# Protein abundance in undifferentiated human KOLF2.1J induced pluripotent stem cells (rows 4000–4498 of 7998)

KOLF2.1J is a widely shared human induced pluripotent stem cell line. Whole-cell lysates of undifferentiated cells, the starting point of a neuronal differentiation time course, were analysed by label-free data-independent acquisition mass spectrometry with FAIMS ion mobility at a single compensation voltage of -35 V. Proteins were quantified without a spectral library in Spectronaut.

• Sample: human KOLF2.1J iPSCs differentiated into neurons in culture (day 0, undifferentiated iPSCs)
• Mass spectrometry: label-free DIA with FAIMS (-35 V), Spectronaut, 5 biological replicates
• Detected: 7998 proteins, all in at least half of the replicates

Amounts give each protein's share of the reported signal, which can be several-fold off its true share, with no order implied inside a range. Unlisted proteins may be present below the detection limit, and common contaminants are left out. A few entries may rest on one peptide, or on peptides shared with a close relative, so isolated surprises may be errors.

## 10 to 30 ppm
Palmitoyl-protein thioesterase ABHD10, mitochondrial (ABHD10); Aminoacylase-1 (ABHD14A-ACY1); 1-acylglycerol-3-phosphate O-acyltransferase ABHD5 (ABHD5); Abl interactor 1 (ABI1); Abl interactor 2 (ABI2); Activator of basal transcription 1 (ABT1); Arf-GAP with coiled-coil, ANK repeat and PH domain-containing protein 2 (ACAP2); Acyl-coenzyme A thioesterase 2, mitochondrial (ACOT2); Medium-chain acyl-CoA ligase ACSF2, mitochondrial (ACSF2); Adenosine deaminase (ADA); tRNA-specific adenosine deaminase 2 (ADAT2); AF4/FMR2 family member 4 (AFF4); 1-acyl-sn-glycerol-3-phosphate acyltransferase delta (AGPAT4); LIM domain-containing protein ajuba (AJUBA); Aldo-keto reductase family 1 member C1 (AKR1C1); DNA oxidative demethylase ALKBH2 (ALKBH2); S-adenosylmethionine decarboxylase proenzyme (AMD1); Aminomethyltransferase, mitochondrial (AMT); ANKHD1-EIF4EBP3 readthrough (ANKHD1-EIF4EBP3); Ankyrin repeat and MYND domain-containing protein 2 (ANKMY2); Anoctamin-6 (ANO6); Acidic leucine-rich nuclear phosphoprotein 32 family member B (ANP32B); Annexin A4 (ANXA4); AP complex subunit sigma (AP1S2); Amyloid beta precursor like protein 2 (APLP2); DNA dC->dU-editing enzyme APOBEC-3C (APOBEC3C); Arf-GAP with Rho-GAP domain, ANK repeat and PH domain-containing protein 3 (ARAP3); Brefeldin A-inhibited guanine nucleotide-exchange protein 2 (ARFGEF2).
Beta-arrestin-2 (ARRB2); Acid ceramidase (ASAH1); Activating signal cointegrator 1 complex subunit 1 (ASCC1); V-type proton ATPase subunit D (ATP6V1D); Mitochondrial dicarboxylate carrier (B4DLN1); Beta-1,4-galactosyltransferase 4 (B4GALT4); BAG family molecular chaperone regulator 1 (BAG1); BAG family molecular chaperone regulator 4 (BAG4); Breast cancer anti-estrogen resistance protein 1 (BCAR1); BRD4-interacting chromatin-remodeling complex-associated protein (BICRA); Bridging integrator 3 (BIN3); Bromodomain and WD repeat-containing protein 1 (BRWD1); TATA-binding protein-associated factor 172 (BTAF1); BTB/POZ domain-containing protein 2 (BTBD2); Glycoprotein-N-acetylgalactosamine 3-beta-galactosyltransferase 1 (C1GALT1); Mitochondrial protein C2orf69 (C2orf69); UPF0489 protein C5orf22 (C5orf22); UPF0461 protein C5orf24 (C5orf24); Uncharacterized protein C6orf132 (C6orf132); Uncharacterized protein C8orf88 (C8orf88); Voltage-dependent T-type calcium channel subunit alpha-1H (CACNA1H); Splicing factor Cactin (CACTIN); Cell adhesion molecule 3 (CADM3); Calpain-2 catalytic subunit (CAPN2); Calpain small subunit 1 (CAPNS1); Capping protein, Arp2/3 and myosin-I linker protein 2 (CARMIL2); Cyclin-K (CCNK); Cyclin-T1 (CCNT1).
Cyclin-Y-like protein 1 (CCNYL1); Cell division cycle protein 23 homolog (CDC23); Ubiquitin-conjugating enzyme E2 R1 (CDC34); Cdc42 effector protein 4 (CDC42EP4); Cyclin-dependent kinase 13 (CDK13); Cyclin-dependent kinase 17 (CDK17); Mitochondrial tRNA methylthiotransferase CDK5RAP1 (CDK5RAP1); Cyclin-dependent kinase 9 (CDK9); Ceramide synthase 2 (CERS2); Cilia- and flagella-associated protein 20 (CFAP20); Inhibitor of nuclear factor kappa-B kinase subunit alpha (CHUK); Citron Rho-interacting kinase (CIT); H(+)/Cl(-) exchange transporter 5 (CLCN5); Claudin-7 (CLDN7); C-type lectin domain family 1 member A (CLEC1A); CAP-Gly domain-containing linker protein 2 (CLIP2); Polyribonucleotide 5'-hydroxyl-kinase Clp1 (CLP1); Putative protein CLUHP3 (CLUHP3); CCR4-NOT transcription complex subunit 10 (CNOT10); CCR4-NOT transcription complex subunit 11 (CNOT11); CCR4-NOT transcription complex subunit 9 (CNOT9); Cytochrome c oxidase assembly factor 4 homolog, mitochondrial (COA4); Conserved oligomeric Golgi complex subunit 4 (COG4); Collagen alpha-1(VI) chain (COL6A1); Protein cereblon (CRBN); Casein kinase I isoform gamma-3 (CSNK1G3); Cleavage stimulation factor subunit 2 tau variant (CSTF2T); Cathepsin B (CTSB).
Pre-mRNA-splicing factor CWC25 homolog (CWC25); CXXC finger protein 5 (CXXC5); Transmembrane reductase CYB561D2 (CYB561D2); NADH-cytochrome b5 reductase 1 (CYB5R1); Dystroglycan 1 (DAG1); Discoidin, CUB and LCCL domain-containing protein 2 (DCBLD2); Deoxycytidine kinase (DCK); Deoxycytidylate deaminase (DCTD); Probable ATP-dependent RNA helicase DDX41 (DDX41); DENN domain-containing protein 4C (DENND4C); DEP domain-containing protein 1B (DEPDC1B); Microprocessor complex subunit DGCR8 (DGCR8); Dehydrogenase/reductase SDR family member 13 (DHRS13); Probable ATP-dependent RNA helicase DHX34 (DHX34); DmX-like protein 1 (DMXL1); DnaJ homolog subfamily B member 12 (DNAJB12); DnaJ homolog subfamily B member 5 (DNAJB5); Dynamin-1 (DNM1); Dedicator of cytokinesis protein 3 (DOCK3); Dedicator of cytokinesis protein 6 (DOCK6); Docking protein 1 (DOK1); Dual specificity protein phosphatase 16 (DUSP16); Dual specificity protein phosphatase 3 (DUSP3); Dual specificity protein phosphatase 6 (DUSP6); Dysferlin (DYSF); Enhancer of mRNA-decapping protein 3 (EDC3); EEF1A lysine methyltransferase 2 (EEF1AKMT2); EF-hand calcium-binding domain-containing protein 7 (EFCAB7).
Engulfment and cell motility protein 1 (ELMO1); ELMO domain-containing protein 2 (ELMOD2); Embigin (EMB); ER membrane protein complex subunit 10 (EMC10); Histone acetyltransferase p300 (EP300); Mammalian ependymin-related protein 1 (EPDR1); Ephrin type-A receptor 4 (EPHA4); Bifunctional epoxide hydrolase 2 (EPHX2); DNA excision repair protein ERCC-1 (ERCC1); General transcription and DNA repair factor IIH helicase/translocase subunit XPB (ERCC3); Endoplasmic reticulum-Golgi intermediate compartment protein 1 (ERGIC1); ERO1-like protein alpha (ERO1A); Separin (ESPL1); Exocyst complex component 3 (EXOC3); Exocyst complex component 6 (EXOC6); Exostosin-like 3 (EXTL3); Oxaloacetate tautomerase FAHD1, mitochondrial (FAHD1); Protein FAM107B (FAM107B); Soluble lamin-associated protein of 75 kDa (FAM169A); Glycosaminoglycan xylosylkinase (FAM20B); F-box/LRR-repeat protein 19 (FBXL19); F-box only protein 28 (FBXO28); F-box only protein 3 (FBXO3); Fermitin family homolog 1 (FERMT1); Fibroblast growth factor receptor 1 (FGFR1); Acidic fibroblast growth factor intracellular-binding protein (FIBP); Protein farnesyltransferase/geranylgeranyltransferase type-1 subunit alpha (FNTA); Folylpolyglutamate synthase, mitochondrial (FPGS).
Extracellular matrix organizing protein FRAS1 (FRAS1); Gamma-aminobutyric acid receptor subunit beta-3 (GABRB3); UDP-glucose 4-epimerase (GALE); N-acetylgalactosamine-6-sulfatase (GALNS); 1,4-alpha-glucan-branching enzyme (GBE1); GRB10-interacting GYF protein 1 (GIGYF1); DNA replication complex GINS protein SLD5 (GINS4); ARF GTPase-activating protein GIT2 (GIT2); Golgi-associated plant pathogenesis-related protein 1 (GLIPR2); N-acetylglucosamine-6-sulfatase (GNS); Golgin subfamily A member 5 (GOLGA5); Golgi pH regulator A (GPR89A/GPR89B); G-protein coupled receptor-associated sorting protein 2 (GPRASP2); Glycogen synthase kinase-3 beta (GSK3B); Glutathione S-transferase A4 (GSTA4); General transcription factor IIH subunit 3 (GTF2H3); G2 and S phase-expressed protein 1 (GTSE1); Histone H1.1 (H1-1); Hydroxyacylglutathione hydrolase, mitochondrial (HAGH); Histidine--tRNA ligase, mitochondrial (HARS2); Probable E3 ubiquitin-protein ligase HERC4 (HERC4); Beta-hexosaminidase subunit alpha (HEXA); Adenosine 5'-monophosphoramidase HINT2 (HINT2); Protein HIRA (HIRA); Helicase-like transcription factor (HLTF); SWI/SNF-related matrix-associated actin-dependent regulator of chromatin subfamily E member 1-related (HMG20B); Hydroxymethylglutaryl-CoA lyase, mitochondrial (HMGCL); Homer protein homolog 1 (HOMER1).
BLOC-2 complex member HPS3 (HPS3); Heparan sulfate 2-O-sulfotransferase 1 (HS2ST1); Inactive hydroxysteroid dehydrogenase-like protein 1 (HSDL1); Hydroxysteroid dehydrogenase-like protein 2 (HSDL2); Heat shock 70 kDa protein 4L (HSPA4L); Hyccin (HYCC1); Huntingtin-interacting protein K (HYPK); Immunoglobulin-binding protein 1 (IGBP1); Immunoglobulin superfamily member 1 (IGSF1); Inhibitor of nuclear factor kappa-B kinase subunit beta (IKBKB); Protein IMPACT (IMPACT); Inhibitor of growth protein 2 (ING2); Integrator complex subunit 15 (INTS15); Importin-13 (IPO13); Iron-sulfur cluster assembly 1 homolog, mitochondrial (ISCA1); Iron-sulfur cluster assembly enzyme ISCU (ISCU); Inositol 1,4,5-trisphosphate-gated calcium channel ITPR3 (ITPR3); Intersectin-2 (ITSN2); Tyrosine-protein kinase JAK1 (JAK1); Protein Jumonji (JARID2); KN motif and ankyrin repeat domain-containing protein 2 (KANK2); Cysteine-rich protein 2-binding protein (KAT14); BTB/POZ domain-containing protein KCTD5 (KCTD5); Lysine-specific demethylase 4A (KDM4A); Lysine-specific demethylase 5A (KDM5A); Kinase D-interacting substrate of 220 kDa (KIDINS220); Kinesin-like protein KIF20A (KIF20A); Keratin, type II cytoskeletal 7 (KRT7).
Keratinocyte-associated protein 3 (KRTCAP3); Lethal(3)malignant brain tumor-like protein 2 (L3MBTL2); Xylosyl- and glucuronyltransferase LARGE2 (LARGE2); La-related protein 6 (LARP6); LCOR; Phospholysine phosphohistidine inorganic pyrophosphate phosphatase (LHPP); Protein lin-9 homolog (LIN9); DISP complex protein LRCH3 (LRCH3); Leucine-rich repeat protein 1 (LRR1); Leucine-rich repeat-containing protein 4B (LRRC4B); Leucine-rich repeat flightless-interacting protein 1 (LRRFIP1); Leucine-rich repeat flightless-interacting protein 2 (LRRFIP2); U6 snRNA-associated Sm-like protein LSm3 (LSM3); Protein LTV1 homolog (LTV1); LYR motif-containing protein 4 (LYRM4); Leucine zipper transcription factor-like protein 1 (LZTFL1); Microtubule-associated protein 1A (MAP1A); Mitogen-activated protein kinase kinase kinase 20 (MAP3K20); Mitogen-activated protein kinase 7 (MAPK7); Target of rapamycin complex 2 subunit MAPKAP1 (MAPKAP1); E3 ubiquitin-protein ligase MARCHF7 (MARCHF7); Methionine--tRNA ligase, mitochondrial (MARS2); Acyl-coenzyme A thioesterase MBLAC2 (MBLAC2); Cell surface glycoprotein MUC18 (MCAM); Malonyl-CoA-acyl carrier protein transacylase, mitochondrial (MCAT); Methylcrotonoyl-CoA carboxylase subunit alpha, mitochondrial (MCCC1); Calcium uniporter protein, mitochondrial (MCU); Mediator of RNA polymerase II transcription subunit 12 (MED12).
Mediator of RNA polymerase II transcription subunit 27 (MED27); Histidine protein methyltransferase 1 homolog (METTL18); Probable methyltransferase-like protein 25 (METTL25); Microfibrillar-associated protein 1 (MFAP1); Mitochondrial intermediate peptidase (MIPEP); Neprilysin (MME); CDK-activating kinase assembly factor MAT1 (MNAT1); MOB kinase activator 3B (MOB3B); Large ribosomal subunit protein uL29m (MRPL47); Male-specific lethal 1 homolog (MSL1); Mitochondrial fission process protein 1 (MTFP1); Mitochondrial fission regulator 1-like (MTFR1L); Mitochondrial ribosome-associated GTPase 2 (MTG2); Translation initiation factor IF-2, mitochondrial (MTIF2); Phosphatidylinositol-3-phosphate phosphatase MTMR1 (MTMR1); Myotubularin-related protein 9 (MTMR9); Methionine synthase reductase (MTRR); c-Myc-binding protein (MYCBP); Myosin-7 (MYH7); N-alpha-acetyltransferase 40 (NAA40); NAD kinase (NADK); NAD kinase 2, mitochondrial (NADK2); Nuclear receptor corepressor 1 (NCOR1); Protein NDRG2 (NDRG2); NADH dehydrogenase [ubiquinone] 1 alpha subcomplex assembly factor 3 (NDUFAF3); NADH dehydrogenase (ubiquinone) complex I, assembly factor 6 (NDUFAF6); Protein arginine methyltransferase NDUFAF7, mitochondrial (NDUFAF7); NADH dehydrogenase [ubiquinone] 1 beta subcomplex subunit 9 (NDUFB9).
NADH dehydrogenase [ubiquinone] flavoprotein 2, mitochondrial (NDUFV2); Nectin-1 (NECTIN1); Neogenin (NEO1); Sialidase-1 (NEU1); Nuclear factor NF-kappa-B p105 subunit (NFKB1); Nuclear factor NF-kappa-B p100 subunit (NFKB2); Peptide-N(4)-(N-acetyl-beta-glucosaminyl)asparagine amidase (NGLY1); Nucleolar MIF4G domain-containing protein 1 (NOM1); Nuclear receptor subfamily 2 group C member 1 (NR2C1); Nuclear receptor-binding protein (NRBP1); Histone-lysine N-methyltransferase NSD2 (NSD2); Kinetochore-associated protein NSL1 homolog (NSL1); Non-structural maintenance of chromosomes element 1 homolog (NSMCE1); Nucleobindin-1 (NUCB1); Nuclear ubiquitous casein and cyclin-dependent kinase substrate 1 (NUCKS1); Diphosphoinositol polyphosphate phosphohydrolase 1 (NUDT3); Diphosphoinositol polyphosphate phosphohydrolase 2 (NUDT4); Protein numb homolog (NUMB); Nucleoporin NUP42 (NUP42); Protein NYNRIN (NYNRIN); Origin recognition complex subunit 6 (ORC6); Oxysterol-binding protein-related protein 11 (OSBPL11); Oxysterol-binding protein-related protein 9 (OSBPL9); Endoplasmic reticulum protein SC65 (P3H4); Platelet-activating factor acetylhydrolase IB subunit alpha2 (PAFAH1B2); 4'-phosphopantetheine phosphatase (PANK4); PAX-interacting protein 1 (PAXIP1); Protein-L-isoaspartate O-methyltransferase domain-containing protein 2 (PCMTD2).
Programmed cell death protein 10 (PDCD10); Protein disulfide-isomerase A5 (PDIA5); [Pyruvate dehydrogenase [acetyl-transferring]]-phosphatase 2, mitochondrial (PDP2); Protein PET100 homolog, mitochondrial (PET100); Peroxisome biogenesis factor 10 (PEX10); Peroxisomal membrane protein PEX13 (PEX13); Prefoldin subunit 6 (PFDN6); 6-phosphofructo-2-kinase/fructose-2,6-bisphosphatase 2 (PFKFB2); 6-phosphogluconolactonase (PGLS); Pleckstrin homology-like domain family B member 2 (PHLDB2); Phosphatidylinositol 4-kinase type 2-beta (PI4K2B); E3 SUMO-protein ligase PIAS1 (PIAS1); ATP-dependent DNA helicase PIF1 (PIF1); Phosphoinositide 3-kinase regulatory subunit 4 (PIK3R4); Serine/threonine-protein kinase pim-2 (PIM2); Protein PIMREG (PIMREG); E3 ubiquitin-protein ligase Praja-2 (PJA2); Membrane-associated tyrosine- and threonine-specific cdc2-inhibitory kinase (PKMYT1); Plakophilin-4 (PKP4); PI-PLC X domain-containing protein 3 (PLCXD3); Pleckstrin homology domain-containing family G member 3 (PLEKHG3); Phospholipid transfer protein (PLTP); PMS1 protein homolog 1 (PMS1); Arginine/serine-rich protein PNISR (PNISR); Paraneoplastic antigen Ma3 (PNMA3); Patatin-like phospholipase domain-containing protein 4 (PNPLA4); Patatin-like phospholipase domain-containing protein 6 (PNPLA6); DNA polymerase epsilon catalytic subunit A (POLE).
DNA polymerase subunit gamma-1 (POLG); DNA-directed RNA polymerase II subunit RPB4 (POLR2D); DNA-directed RNA polymerase II subunit RPB9 (POLR2I); DNA-directed RNA polymerase II subunit GRINL1A (POLR2M); DNA-directed RNA polymerase III subunit RPC3 (POLR3C); Nuclear envelope pore membrane protein POM 121 (POM121); Ribonuclease P protein subunit p29 (POP4); Protein phosphatase 1F (PPM1F); Protein phosphatase 1H (PPM1H); Protein phosphatase 1 regulatory subunit 12C (PPP1R12C); Protein phosphatase 1 regulatory subunit 35 (PPP1R35); Serine/threonine-protein phosphatase 4 regulatory subunit 3B (PPP4R3B); PR domain zinc finger protein 14 (PRDM14); Prolyl endopeptidase-like (PREPL); Phosphatidylinositol 3,4,5-trisphosphate-dependent Rac exchanger 1 protein (PREX1); DNA primase (PRIM1); cAMP-dependent protein kinase catalytic subunit alpha (PRKACA); Proline-rich protein 12 (PRR12); 26S proteasome non-ATPase regulatory subunit 10 (PSMD10); Proteasome assembly chaperone 3 (PSMG3); Prostaglandin reductase 2 (PTGR2); Prostate tumor-overexpressed gene 1 protein (PTOV1); Protein tyrosine phosphatase type IVA 2 (PTP4A2); Receptor-type tyrosine-protein phosphatase gamma (PTPRG); Pygopus homolog 2 (PYGO2); Ras-related protein Rab-10 (RAB10); Ras-related protein Rab-4A (RAB4A); Cell cycle checkpoint protein RAD17 (RAD17).
Helicase ARIP4 (RAD54L2); RAF proto-oncogene serine/threonine-protein kinase (RAF1); RalA-binding protein 1 (RALBP1); Ran-binding protein 10 (RANBP10); Rap guanine nucleotide exchange factor 2 (RAPGEF2); RNA-binding protein 45 (RBM45); Roquin-1 (RC3H1); Retinol dehydrogenase 14 (RDH14); ATP-dependent DNA helicase Q4 (RECQL4); ATP-dependent DNA helicase Q5 (RECQL5); Receptor expression-enhancing protein 4 (REEP4); Arginine-glutamic acid dipeptide repeats protein (RERE); E3 ubiquitin-protein ligase RFWD3 (RFWD3); Rho-related GTP-binding protein RhoG (RHOG); Rhophilin-2 (RHPN2); RAB7A-interacting MON1-CCZ1 complex subunit 1 (RIMOC1); E3 ubiquitin-protein ligase RING1 (RING1); RING finger protein 214 (RNF214); E3 ubiquitin-protein ligase RNF34 (RNF34); Rho-associated protein kinase 1 (ROCK1); Protein XRP2 (RP2); Large ribosomal subunit protein eL36 (RPL36); Small ribosomal subunit protein uS14 (RPS29); Regulatory-associated protein of mTOR (RPTOR); Serine/Arginine-related protein 53 (RSRC1); Rotatin (RTTN); Protein SAAL1 (SAAL1); SAC3 domain-containing protein 1 (SAC3D1).
Small COPII coat GTPase SAR1B (SAR1B); Myotubularin-related protein 5 (SBF1); Syndecan-2 (SDC2); Epimerase family protein SDR39U1 (SDR39U1); Protein transport protein Sec61 subunit alpha isoform 2 (SEC61A2); Nucleoporin SEH1 (SEH1L); Methanethiol oxidase (SELENBP1); Sentrin-specific protease 6 (SENP6); Leukocyte elastase inhibitor (SERPINB1); Histone-lysine N-methyltransferase SETD2 (SETD2); N-lysine methyltransferase SETD6 (SETD6); SH3 domain-binding glutamic acid-rich-like protein 3 (SH3BGRL3); Serine hydroxymethyltransferase, cytosolic (SHMT1); Leucine-rich repeat protein SHOC-2 (SHOC2); Shootin-1 (SHTN1); SIN3-HDAC complex-associated factor (SINHCAF); SKA complex subunit 1 (SKA1); Sodium/myo-inositol cotransporter (SLC5A3); Probable RNA polymerase II nuclear localization protein SLC7A6OS (SLC7A6OS); Stromal membrane-associated protein 2 (SMAP2); Acid sphingomyelinase-like phosphodiesterase 3b (SMPDL3B); Smoothelin (SMTN); Synaptosomal-associated protein 47 (SNAP47); Small nuclear ribonucleoprotein Sm D3 (SNRPD3); Sorting nexin-4 (SNX4); Sperm-associated antigen 5 (SPAG5); Spermatogenesis-associated protein 33 (SPATA33); Signal peptidase complex subunit 1 (SPCS1).
Msx2-interacting protein (SPEN); Mitochondrial inner membrane m-AAA protease component paraplegin (SPG7); Spindlin-1 (SPIN1); Spectrin beta chain, non-erythrocytic 2 (SPTBN2); StAR-related lipid transfer protein 3 (STARD3); SCL-interrupting locus protein (STIL); Serine/threonine-protein kinase 38 (STK38); Stonin-2 (STON2); Syntaxin-binding protein 4 (STXBP4); SURP and G-patch domain-containing protein 1 (SUGP1); Sulfotransferase 1A3 (SULT1A3/SULT1A4); Synaptotagmin-2 (SYT2); Transforming acidic coiled-coil containing protein 2 (TACC2); Transcriptional adapter 3 (TADA3); Transcription initiation factor TFIID subunit 9 (TAF9); Transgelin-2 (TAGLN2); Phosphatidate cytidylyltransferase, mitochondrial (TAMM41); Serine/threonine-protein kinase TAO1 (TAOK1); TBC1 domain family member 10B (TBC1D10B); Serine/threonine-protein kinase TBK1 (TBK1); FAST kinase domain-containing protein 4 (TBRG4); Transcription elongation factor A protein-like 4 (TCEAL4); Transcription factor 12 (TCF12); Ribosome quality control complex subunit TCF25 (TCF25); Transcription factor 7-like 1 (TCF7L1); Transcobalamin-2 (TCN2); Transcriptional enhancer factor TEF-5 (TEAD3); Teneurin-3 (TENM3).
TENT4B; Dimethyladenosine transferase 2, mitochondrial (TFB2M); Protein TFG (TFG); Trimethylguanosine synthase (TGS1); 52 kDa repressor of the inhibitor of the protein kinase (THAP12); THO complex subunit 7 (THOC7); Thymocyte nuclear protein 1 (THYN1); Complex I assembly factor TIMMDC1, mitochondrial (TIMMDC1); Transmembrane protein 131 (TMEM131); Transmembrane protein 132A (TMEM132A); Putative divalent cation/proton antiporter TMEM165 (TMEM165); Transmembrane protein 192 (TMEM192); Transmembrane protein 237 (TMEM237); Transmembrane protein 245 (TMEM245); Membralin (TMEM259); Transmembrane protein 43 (TMEM43); Transmembrane protein 70, mitochondrial (TMEM70); Transmembrane protein 94 (TMEM94); Tropomodulin-3 (TMOD3); Tensin-3 (TNS3); Target of Myb1 membrane trafficking protein (TOM1); Torsin-2A (TOR2A); Apoptosis-stimulating of p53 protein 2 (TP53BP2); Quinone oxidoreductase PIG3 (TP53I3); TNF receptor-associated factor 4 (TRAF4); Trafficking protein particle complex subunit 13 (TRAPPC13); E3 ubiquitin-protein ligase TRIM56 (TRIM56); Triple functional domain protein (TRIO).
Activating signal cointegrator 1 (TRIP4); tRNA (uracil-5-)-methyltransferase homolog A (TRMT2A); Trophinin (TRO); TSC22 domain family protein 1 (TSC22D1); TSC22 domain family protein 2 (TSC22D2); tRNA-splicing endonuclease subunit Sen54 (TSEN54); Tetratricopeptide repeat protein 19, mitochondrial (TTC19); Gamma-tubulin complex component 4 (TUBGCP4); Terminal uridylyltransferase 7 (TUT7); Thioredoxin domain-containing protein 12 (TXNDC12); Thioredoxin domain-containing protein 15 (TXNDC15); S-adenosyl-L-methionine-dependent tRNA 4-demethylwyosine synthase TYW1B (TYW1B/TYW1); Ubiquitin-conjugating enzyme E2 variant 1 (UBE2V1); UBX domain-containing protein 8 (UBXN8); Uridine phosphorylase 1 (UPP1); Ubiquinol-cytochrome c reductase complex assembly factor 1 (UQCC1); Cytochrome b-c1 complex subunit 6, mitochondrial (UQCRH); Upstream stimulatory factor 1 (USF1); Ubiquitin carboxyl-terminal hydrolase 16 (USP16); Ubiquitin carboxyl-terminal hydrolase 32 (USP32); Ubiquitin carboxyl-terminal hydrolase 33 (USP33); Ubiquitin carboxyl-terminal hydrolase 42 (USP42); U3 small nucleolar RNA-associated protein 25 homolog (UTP25); Vezatin (VEZT); Serine/threonine-protein kinase VRK2 (VRK2); von Willebrand factor A domain-containing protein 8 (VWA8); WW domain-binding protein 4 (WBP4); WD repeat-containing protein 11 (WDR11).
WD repeat-containing protein 7 (WDR7); WD repeat-containing protein 89 (WDR89); E3 ubiquitin-protein ligase XIAP (XIAP); Protein yippee-like 5 (YPEL5); Zinc finger and BTB domain-containing protein 9 (ZBTB9); Palmitoyltransferase ZDHHC5 (ZDHHC5); mRNA decay activator protein ZFP36L1 (ZFP36L1); Zinc finger CCCH-type with G patch domain-containing protein (ZGPAT); Zinc fingers and homeoboxes protein 2 (ZHX2); Zinc finger protein 195 (ZNF195); Zinc finger protein 280C (ZNF280C); Zinc finger protein 346 (ZNF346); Zinc finger protein 574 (ZNF574); Zinc finger protein 609 (ZNF609); Zinc finger protein 689 (ZNF689); Zinc finger protein 724 (ZNF724); Zinc finger protein 768 (ZNF768); Zinc finger protein 770 (ZNF770); Zinc finger protein 787 (ZNF787); Zinc-regulated GTPase metalloprotein activator 1B (ZNG1B/ZNG1A); DNA annealing helicase and endonuclease ZRANB3 (ZRANB3); Protein zyg-11 homolog B (ZYG11B); Zinc finger ZZ-type and EF-hand domain-containing protein 1 (ZZEF1).